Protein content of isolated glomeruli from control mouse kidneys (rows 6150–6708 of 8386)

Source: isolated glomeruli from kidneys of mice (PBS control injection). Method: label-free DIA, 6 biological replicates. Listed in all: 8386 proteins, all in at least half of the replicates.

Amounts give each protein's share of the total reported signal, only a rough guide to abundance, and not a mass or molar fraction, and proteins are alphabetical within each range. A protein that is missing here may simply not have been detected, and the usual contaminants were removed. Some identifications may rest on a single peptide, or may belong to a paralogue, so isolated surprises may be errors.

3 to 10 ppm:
- 1700006A11Rik
- Aamp
- Abhd5
- Abr
- Acap2
- Acot3
- Actr5
- Actr6
- Adamts9
- Adarb1
- Adcy4
- Adcy5
- Adgrl3
- Adipor1
- Ag2
- Agbl4
- Airim
- Ak9
- Alas1
- Alg9
- Alox12
- Als2
- Anapc10
- Anapc11
- Anapc4
- Anapc7
- Angptl6
- Ankrd13a
- Aoah
- Ap1m2
- Ap4e1
- Arhgap35
- Arhgap6
- Arid4b
- Arl14ep
- Ascc2
- Asrgl1
- Atf7
- Atg2b
- Atp11b
- Atp23
- Atraid
- Atxn3
- B3glct
- Bak1
- Baz2a
- Bbs2
- Bbs4
- Bcap29
- Bcas3
- Bcl2l11
- Bclaf3
- Bcs1l
- Bin3
- Bloc1s6
- Blzf1
- Bnip3l
- Brap
- Brd3
- Brd9
- Brox
- Brpf1
- Btaf1
- C1qa
- C1rb
- C2cd5
- Cab39l
- Cacna1b
- Camk1
- Capn7
- Ccdc43
- Ccdc71l
- Ccdc85c
- Ccdc88a
- Cckar
- Ccn1
- Cd109
- Cd14
- Cd99l2
- Cdadc1
- Cdc40
- Cdh11
- Cdh3
- Cdk12
- Cdr2l
- Cep68
- Cept1
- Chst1
- Chst11
- Ciao1
- Clcn7
- Clec11a
- Clec1a
- Cog4
- Colec11
- Commd4
- Cops7b
- Cplx2
- Cpn2
- Cpne2
- Cramp1
- Crebbp
- Ctdspl
- Cul4b
- Cul7
- Cyb561d2
- Cyp26b1
- Cyp4a10
- Cyria
- Dcaf1
- Dcbld1
- Ddx28
- Dennd5a
- Dhdh
- Diablo
- Dip2a
- Dip2b
- Dipk1a
- Dis3l
- Dkk2
- Dnaaf10
- Dock10
- Dph2
- Dtx3l
- Dusp23
- Dusp28
- Dyrk1b
- Eed
- Efna1
- Egfl7
- Ehbp1l1
- Eif1b
- Elmo3
- Entpd7
- Epc1
- Epha2
- Erbb3
- Ercc1
- Ercc2
- Ergic3
- Esrra
- Etv6
- Evc2
- Evi5l
- Exosc2
- F13b
- Fam110a
- Fam185a
- Fam219b
- Fam241b
- Fbxo38
- Fbxo7
- Fermt3
- Fgfr1
- Fiz1
- Fli1
- Frmpd1
- Furin
- Fyb2
- Gab1
- Gabpa
- Gabpb1
- Galnt11
- Gapdhs
- Gas1
- Gas2l1
- Gbp3
- Gda
- Gemin7
- Ggct
- Gm10639
- Gngt2
- Gnpda2
- Gorasp1
- Gpat4
- Gpx8
- Gtpbp10
- H2-Ea
- H2-Q10
- H2-T24
- H2bc14/H2bc18
- Haus1
- Hcls1
- Hddc3
- Heca
- Helb
- Hes1
- Hfe
- Hgh1
- Hmgxb4
- Hoxa7
- Hoxd8
- Hs6st1
- Hydin
- Ids
- Ifit1
- Ift20
- Ift74
- Ighg2b
- Ighv1-74
- Ighv10-1
- Ighv14-1
- Ighv7-3
- Igkv8-19
- Il12b
- Imp3
- Ing5
- Inhbe
- Inhca
- Ino80b
- Inpp1
- Inpp5b
- Inpp5j
- Ints6
- Ints8
- Ipo9
- Itgb3
- Itm2c
- Itpk1
- Jag1
- Jph2
- Jpt1
- Jund
- Kansl2
- Kat8
- Kctd10
- Kctd17
- Kdm7a
- Kmt2a
- Kmt2d
- Kmt5c
- Kri1
- Kxd1
- Lamtor5
- Las1l
- Ldb1
- Lipt2
- Loxl4
- Lpar6
- Lpin2
- Lrg1
- Lrrc75a
- Ltbp3
- Ltv1
- Lxn
- Lyg1
- Man2a2
- Man2c1
- Manba
- Map1lc3b
- Map2
- Map3k11
- Map3k2
- Map3k3
- Mapk9
- Mapkap1
- Marcks
- Mast2
- Mat1a
- Mcm7
- Med1
- Med12
- Med15
- Med22
- Med29
- Megf8
- Mettl15
- Mettl16
- Mfap3l
- Mfap5
- MGI:1914027
- MGI:1914540
- MGI:1915296
- MGI:1916405
- MGI:1919557
- MGI:2136782
- Mgrn1
- Mib2
- Mical1
- Micall1
- Mid1
- Mif4gd
- Mitd1
- Mkrn1
- Mkrn2
- Mllt6
- Mnat1
- Mon2
- Morc2a
- Morf4l2
- Mphosph6
- Mphosph8
- Msantd4
- Msl3
- Mterf2
- Mthfd2l
- Mtr
- Mup2
- Mustn1
- Myl11
- Naa38
- Naa40
- Ncoa2
- Ncoa3
- Ndel1
- Neurl4
- Nfyc
- Ngdn
- Nme6
- Nob1
- Nos1
- Nr2f6
- Nrbf2
- Nt5dc3
- Nudt16
- Obi1
- Oc90
- Ocrl
- Ogn
- Optn
- Oxr1
- P01662 (Ig kappa chain V-III region ABPC 22/PC 9245)
- P01787 (Ig heavy chain V regions TEPC 15/S107/HPCM1/HPCM2/HPCM3)
- P01896 (H-2 class I histocompatibility antigen, alpha chain)
- Paqr9
- Pbdc1
- Pbx2
- Pcnx3
- Pdcd2l
- Pde1a
- Pde3a
- Pde8b
- Pdlim4
- Pdzd2
- Peds1
- Pgap1
- Phc1
- Phf23
- Pigg
- Pik3c3
- Pinx1
- Pip5k1a
- Pja1
- Pkp3
- Pla2g12a
- Pla2g12b
- Pla2g6
- Plekhg2
- Plekhh3
- Pnisr
- Polr2g
- Polr3b
- Polr3gl
- Pomk
- Ppil4
- Ppm1d
- Ppp2r5c
- Ppp6r1
- Prag1
- Prc1
- Prpf18
- Prss23
- Psme4
- Ptdss2
- Ptger4
- Ptma
- Ptp4a1
- Ptpn2
- Pus10
- Pusl1
- Qrich1
- R3hcc1l
- Rab23
- Rab34
- Rab3d
- Ramac
- Rbfa
- Rbl2
- Rbm38
- Rbm45
- Rbm4b
- Rbms3
- Rbmx2
- Rbpj
- Rc3h1
- Rcn3
- Reg3g
- Relch
- Reln
- Rer1
- Rev3l
- Rfc5
- Rflnb
- Rfx5
- Rgn
- Rif1
- Rilp
- Rilpl1
- Rnf170
- Rnf186
- Rnf214
- Rnf5
- Rnft1
- Rpa1
- Rpp25l
- Rps19bp1
- Rpusd4
- Rsrp1
- Rxra
- S1pr3
- Samd1
- Samd9l
- Sav1
- Scg2
- Sdk1
- Sec14l2
- Sec24a
- Secisbp2l
- Sepsecs
- Setd2
- Sgf29
- Sgk2
- Sh3bp5
- Sh3tc2
- Shkbp1
- Shpk
- Sirt7
- Slc15a2
- Slc19a3
- Slc29a3
- Slc30a2
- Slc4a1ap
- Slc5a1
- Slc5a9
- Slc7a8
- Slc7a9
- Slc9a2
- Slc9a8
- Slco1a1
- Slx9
- Smc6
- Smim26
- Smyd5
- Snca
- Snx21
- Snx24
- Sox17
- Sp3
- Spin4
- Spire1
- Spns2
- Spout1
- Spry4
- Spryd3
- Sptb
- Spty2d1
- Sra1
- Srek1
- Stau2
- Stk16
- Stk39
- Stmp1
- Stradb
- Stx11
- Stxbp5
- Suco
- Sumf1
- Syde2
- Syp
- Syvn1
- Tab1
- Tab2
- Taf6l
- Taok2
- Tap1
- Tapbpl
- Tbc1d4
- Tbrg4
- Tctn3
- Tdrd5
- Tesc
- Tfb1m
- Tfe3
- Tfeb
- Tgfbi
- Tgtp2/Tgtp1
- Thada
- Thg1l
- Thnsl1
- Thy1
- Timp2
- Tmcc3
- Tmem131
- Tmem135
- Tmem223
- Tmem237
- Tmem41b
- Tnfrsf14
- Tnfrsf21
- Tnrc18
- Tomm6
- Tomm7
- Tor1a
- Tor2a
- Tpd52l1
- Tppp3
- Tpra1
- Traf6
- Traf7
- Trappc9
- Trim14
- Trim7
- Trmt1
- Tsc22d4
- Tsen34
- Tspan15
- Tspan2
- Tubgcp2
- Twsg1
- Ube3a
- Ublcp1
- Ubr2
- Ubr5
- Ugt1a6
- Uhrf2
- Upp1
- Usp3
- Utp20
- Utp3
- Vps50
- Vtcn1
- Wac
- Wbp4
- Wdr3
- Wdr70
- Wdr72
- Wwtr1
- Xaf1
- Xrcc1
- Yeats2
- Yipf6
- Ythdc2
- Zbtb1
- Zc3h10
- Zfp62
- Zfp91
- Zfpm1
- Zfyve9
- Zkscan3
- Zmiz1
- Zmym2
- Znf318
- Znf513
- Znf579
- Znf598
- Znf655
- Znf865
- Znrf2
- Zpr1